Mytilus galloprovincialis MGAL_10B018239 – Succinate dehydrogenase (Ubiquinone) flavoprotein subunit

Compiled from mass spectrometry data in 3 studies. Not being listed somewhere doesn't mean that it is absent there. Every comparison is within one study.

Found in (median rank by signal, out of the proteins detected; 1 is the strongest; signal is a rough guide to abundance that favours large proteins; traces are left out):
oocytes	no. 120 of 2700 (1 study)
hemocytes	no. 80 of 1100 (1 study)
gill	no. 210 of 3600 (1 study)